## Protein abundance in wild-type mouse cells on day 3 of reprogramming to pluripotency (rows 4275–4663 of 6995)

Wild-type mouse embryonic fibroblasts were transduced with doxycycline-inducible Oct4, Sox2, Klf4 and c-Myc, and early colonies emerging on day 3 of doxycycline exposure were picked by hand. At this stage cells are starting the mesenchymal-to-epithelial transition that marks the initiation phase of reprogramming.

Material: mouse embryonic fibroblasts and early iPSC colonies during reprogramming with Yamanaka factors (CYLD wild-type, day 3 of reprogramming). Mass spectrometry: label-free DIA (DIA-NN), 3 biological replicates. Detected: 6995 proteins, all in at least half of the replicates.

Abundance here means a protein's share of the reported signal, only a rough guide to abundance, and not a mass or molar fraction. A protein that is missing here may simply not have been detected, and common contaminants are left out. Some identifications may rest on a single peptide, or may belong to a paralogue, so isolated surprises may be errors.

| symbol | abundance (ppm) |
| --- | --- |
| Ghdc | 21 |
| Faim | 21 |
| Spin1 | 21 |
| Pycr1 | 21 |
| Rtn4ip1 | 21 |
| Arhgef12 | 21 |
| Ehmt1 | 21 |
| Dnttip1 | 21 |
| Glt8d1 | 21 |
| Jagn1 | 21 |
| Tmed1 | 21 |
| Isy1 | 21 |
| Mtmr9 | 21 |
| Spty2d1 | 20 |
| Smarca2 | 20 |
| Mast4 | 20 |
| Cebpb | 20 |
| Ubl5 | 20 |
| Coq6 | 20 |
| Celf2 | 20 |
| Smim26 | 20 |
| Eif4enif1 | 20 |
| Des | 20 |
| Zfpl1 | 20 |
| Ogfr | 20 |
| Rngtt | 20 |
| Prkca/Prkcb | 20 |
| Slc26a3 | 20 |
| Plxna1 | 20 |
| Ceacam1 | 20 |
| Brap | 20 |
| Rabl6 | 20 |
| Hagh | 20 |
| Ccna2 | 20 |
| B4galt1 | 20 |
| Glul | 20 |
| Irf2bpl | 20 |
| Vps51 | 20 |
| Rbpj | 20 |
| Atp11b | 20 |
| Apoo | 20 |
| Cyp4f16 | 20 |
| Pgp | 20 |
| Trappc8 | 20 |
| Jade3 | 20 |
| Q9CWU4 | 20 |
| Hectd3 | 20 |
| Ndufs8 | 20 |
| Rbm33 | 20 |
| Camlg | 20 |
| Dnajc5 | 20 |
| Pdzd8 | 20 |
| Uqcrh | 20 |
| Chtf18 | 20 |
| Kat7 | 20 |
| Q9CYI0 | 20 |
| Ttc9c | 20 |
| Mycbp2 | 20 |
| Drosha | 20 |
| Peak1 | 20 |
| Paat | 20 |
| Tmem126a | 20 |
| Clcn5 | 20 |
| Rap2b | 20 |
| Cpe | 20 |
| Itgb3 | 20 |
| Nedd1 | 20 |
| Sugp1 | 20 |
| Fnbp1 | 20 |
| Bltp3b | 20 |
| Serpinb1a | 20 |
| Sigirr | 20 |
| Parp2 | 20 |
| Trrap | 20 |
| Cacna1b/Cacna1a | 20 |
| Leng8 | 20 |
| Mvk | 20 |
| Ccdc136 | 20 |
| Neo1 | 20 |
| Tasor2 | 20 |
| Atp6v0a4/Atp6v0a1 | 20 |
| Ubr3 | 20 |
| Hook2 | 20 |
| Mtg1 | 20 |
| Txlng | 20 |
| Mterf3 | 20 |
| Rab11fip1 | 20 |
| Cth | 20 |
| Slc39a6 | 20 |
| Ppp1cc | 20 |
| Slc20a1 | 20 |
| Tonsl | 20 |
| Fem1b | 20 |
| Cbr2 | 20 |
| Dctn3 | 20 |
| Prim1 | 20 |
| Tmcc2 | 20 |
| Elavl2 | 20 |
| Clcn3/Clcn4/Clcn5 | 20 |
| Adgrg1 | 20 |
| Chp1 | 20 |
| Ubr7 | 20 |
| Vps26c | 20 |
| Znf281 | 20 |
| Atpaf2 | 20 |
| Papola | 20 |
| Gemin6 | 20 |
| Slf2 | 20 |
| Cand2 | 20 |
| Tnc | 20 |
| Nfyb | 20 |
| She/Bud13 | 20 |
| Ovca2 | 20 |
| P3h3 | 20 |
| Abcd1 | 20 |
| mt-Nd2 | 20 |
| Inppl1 | 20 |
| Fbxo7 | 20 |
| Elp6 | 20 |
| Atm | 20 |
| Tmx4 | 20 |
| Terf1 | 20 |
| Rab4b | 20 |
| Fbxo22 | 20 |
| Nuf2 | 20 |
| Cyp1b1 | 19 |
| Ncdn | 19 |
| Nadk2 | 19 |
| Erap1 | 19 |
| Nutf2 | 19 |
| C1d | 19 |
| Acot1/Acot2 | 19 |
| Itprid2 | 19 |
| Lpar1 | 19 |
| Dctpp1 | 19 |
| Kmt2b | 19 |
| Stxbp2 | 19 |
| Eps15 | 19 |
| Chst13 | 19 |
| Ppwd1 | 19 |
| Oxa1l | 19 |
| Ube2b | 19 |
| Ctsk | 19 |
| RO60 | 19 |
| Crip1 | 19 |
| Nhsl3 | 19 |
| Fbxo28 | 19 |
| Ints7 | 19 |
| Rictor | 19 |
| Cdca7l/Cdca7 | 19 |
| Cnot9 | 19 |
| Rpe | 19 |
| Wac | 19 |
| Eml1 | 19 |
| Tssc4 | 19 |
| Mief1 | 19 |
| Mgat2 | 19 |
| Cdk7 | 19 |
| Slc11a2 | 19 |
| Cmklr1 | 19 |
| Fam111a | 19 |
| Fnbp4 | 19 |
| Ankrd28 | 19 |
| Vps16 | 19 |
| Trappc2l | 19 |
| Nfkb1 | 19 |
| Tbrg1 | 19 |
| Ints8 | 19 |
| Eif4ebp1 | 19 |
| Sord | 19 |
| Pals1 | 19 |
| Ifrd1 | 19 |
| Slc25a46 | 19 |
| H2bc21/H2bc26/H2bu2 | 19 |
| Mbnl1 | 19 |
| Egfr | 19 |
| Dnajc17 | 19 |
| Ttc1 | 19 |
| Cdc20 | 19 |
| Xpc | 19 |
| Vps53 | 19 |
| Entpd6 | 19 |
| Aga | 19 |
| Daglb | 19 |
| Pip4k2b | 19 |
| Bicd1/Bicd2 | 19 |
| Polr3a | 19 |
| Scamp1 | 19 |
| Gltp | 19 |
| Qser1 | 19 |
| Kdm6b | 19 |
| Dctn5 | 19 |
| Parg | 19 |
| Med6 | 19 |
| Pikfyve | 19 |
| Fam50b/Fam50a | 19 |
| Dis3l2 | 19 |
| Slc35b2 | 19 |
| Lox | 19 |
| Ppil3 | 19 |
| Pla2g12a | 19 |
| Tuft1 | 19 |
| Slain2 | 19 |
| Fzd2 | 19 |
| Ogfod3 | 19 |
| Map1a | 19 |
| Arfip2 | 19 |
| Uckl1 | 19 |
| Tnfrsf1a | 19 |
| Dnajc1 | 19 |
| Med1 | 19 |
| Rimoc1 | 19 |
| Maip1 | 19 |
| Eef1akmt2 | 19 |
| Arrb2 | 19 |
| Nap1l4 | 19 |
| Srp19 | 19 |
| Ugt1a6b | 19 |
| Setdb1 | 19 |
| Ttc3 | 19 |
| Gba1 | 19 |
| Eapp | 19 |
| Gas2 | 19 |
| Tmcc3 | 19 |
| Ppp1r12b/Ppp1r12a | 19 |
| Nsrp1 | 19 |
| Scrn2 | 19 |
| Mtcl2 | 19 |
| Foxp1 | 19 |
| Cox16 | 19 |
| Ephb4 | 19 |
| Man1b1 | 19 |
| Shc4 | 19 |
| Ciz1 | 18 |
| Suv39h1 | 18 |
| Cfap418 | 18 |
| Eya3 | 18 |
| Ascc2 | 18 |
| Uggt2 | 18 |
| Trim56 | 18 |
| Nubpl | 18 |
| Virma | 18 |
| Znf385a | 18 |
| Ptpn9 | 18 |
| Asrgl1 | 18 |
| Vti1a | 18 |
| Atp9b | 18 |
| Rps6kc1 | 18 |
| Znf655 | 18 |
| Dnajc15 | 18 |
| Ankrd52 | 18 |
| Wwp1/Itch/Wwp2 | 18 |
| Dda1 | 18 |
| Atg3 | 18 |
| FRRS1 | 18 |
| Ogfod1 | 18 |
| Bub1b | 18 |
| Poglut3 | 18 |
| Bckdk | 18 |
| Chd8 | 18 |
| Ptgis | 18 |
| Ccdc102a | 18 |
| Usp32 | 18 |
| Cemip2 | 18 |
| Patz1 | 18 |
| Tcf25 | 18 |
| Cacna2d3 | 18 |
| Itga4 | 18 |
| Slc4a11 | 18 |
| Kif23 | 18 |
| Rbm12b2 | 18 |
| Fundc2 | 18 |
| Bud13 | 18 |
| AU041133 | 18 |
| Tmem59 | 18 |
| Tmed3 | 18 |
| Mpp7 | 18 |
| Helb | 18 |
| Ccnl1 | 18 |
| Ptprj | 18 |
| Pnpla2 | 18 |
| Arsa | 18 |
| Dmd | 18 |
| Mbtps2 | 18 |
| Camk1 | 18 |
| Gatm | 18 |
| Nfib | 18 |
| Topbp1 | 18 |
| Hspa13 | 18 |
| Aqp5 | 18 |
| Brd7 | 18 |
| Tmod2 | 18 |
| Abcc4 | 18 |
| Rbm15b | 18 |
| Cog4 | 18 |
| Vma12 | 18 |
| Cgnl1 | 18 |
| Nars2 | 18 |
| Gabarapl2 | 18 |
| Tanc1 | 18 |
| Abcb6 | 18 |
| Ireb2 | 18 |
| Kif22 | 18 |
| Cst3 | 18 |
| Ints4 | 18 |
| Ubac1 | 18 |
| Sdcbp2 | 18 |
| Dhx16 | 18 |
| Klhl9 | 18 |
| Snap29 | 18 |
| Suz12 | 18 |
| Plpp2 | 18 |
| Q6PIU9 | 18 |
| Pomgnt1 | 18 |
| Cdk8 | 18 |
| Gpatch4 | 18 |
| Fxyd5 | 18 |
| Smg5 | 18 |
| Rpusd4 | 18 |
| Mmaa | 18 |
| Eml2 | 18 |
| Lipt1 | 18 |
| Fads3 | 18 |
| Mapkap1 | 18 |
| Rpap1 | 18 |
| Terf2ip | 18 |
| Scyl3 | 18 |
| Med16 | 18 |
| Fis1 | 18 |
| Rsrc1 | 18 |
| Arpc5l | 18 |
| Nacc1 | 18 |
| Cfap36 | 18 |
| Tspoap1 | 18 |
| Cmtr2 | 18 |
| Cbx4 | 18 |
| Med12 | 18 |
| Phip | 18 |
| Pex16 | 18 |
| Slc30a5 | 18 |
| Med23 | 18 |
| Patl1 | 18 |
| Prmt9 | 18 |
| Trim59 | 17 |
| Tab1 | 17 |
| Bdp1 | 17 |
| Sema4b | 17 |
| Celsr1 | 17 |
| Pi4ka | 17 |
| Mios | 17 |
| Ddx28 | 17 |
| Phldb2 | 17 |
| Gcnt1 | 17 |
| Aldh1l1 | 17 |
| Naa30 | 17 |
| Ano1 | 17 |
| Eno2/Eno3 | 17 |
| Brox | 17 |
| Sbno2 | 17 |
| Znf24 | 17 |
| Snx30 | 17 |
| Dpy19l3 | 17 |
| Znf346 | 17 |
| Tead1 | 17 |
| Eif2ak2 | 17 |
| Avl9 | 17 |
| Erbin | 17 |
| Zmym2 | 17 |
| Wdr45 | 17 |
| Efemp1 | 17 |
| Fryl | 17 |
| Ppp1r2 | 17 |
| Zwint | 17 |
| Sgo2a | 17 |
| Fastkd2 | 17 |
| Myo18a | 17 |
| Igsf8 | 17 |
| Irf2bp2 | 17 |
| Pop4 | 17 |
| Mipep | 17 |
| Dapk3 | 17 |
| Ndufc2 | 17 |
| 2310061I04Rik | 17 |
| Ngly1 | 17 |
| Dhx34 | 17 |
| Pip4k2c | 17 |
| Fyn/Yes1 | 17 |
| Notch2 | 17 |
| Tmc8 | 17 |